## Hordeum vulgare Predicted protein (LOC123453090)

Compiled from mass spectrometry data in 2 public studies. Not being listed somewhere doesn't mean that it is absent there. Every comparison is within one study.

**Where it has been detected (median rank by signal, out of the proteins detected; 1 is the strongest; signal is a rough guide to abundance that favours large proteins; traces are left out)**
- root: #900 of 1900 (1 study)
- root tip: #2000 of 3900 (1 study)

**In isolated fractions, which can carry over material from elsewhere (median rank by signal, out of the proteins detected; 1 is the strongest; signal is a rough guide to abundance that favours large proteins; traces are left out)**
- root tip, chromosome-depleted fraction: #990 of 4200 (1 study)